Small molecules identified in ex vivo human gut microbiome cultures incubated with drugs

Communities of bacteria taken from human gut microbiome samples were grown ex vivo in Gifu anaerobic medium (GAM), a rich broth for anaerobes, and incubated with a range of drugs so that microbial drug metabolism could be studied. Extracts were analysed by liquid chromatography with tandem mass spectrometry, and compounds were named by matching fragment spectra to reference libraries. This list pools every drug condition and records how often each compound was matched.

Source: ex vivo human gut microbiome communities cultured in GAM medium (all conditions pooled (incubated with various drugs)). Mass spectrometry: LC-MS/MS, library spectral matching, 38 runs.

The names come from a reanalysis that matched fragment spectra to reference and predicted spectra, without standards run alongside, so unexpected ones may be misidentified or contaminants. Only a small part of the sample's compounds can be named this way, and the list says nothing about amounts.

Norharmane: identified in 25 of 38 runs; Harman: identified in 8 of 38 runs; Lumichrome: identified in 7 of 38 runs.

The most frequently matched compounds are the beta-carboline alkaloids norharmane and harman, together with lumichrome, a breakdown product of riboflavin. All three can come from microbial metabolism, but they also occur in the peptone- and extract-based ingredients of rich media, so their presence does not by itself show that the communities made them.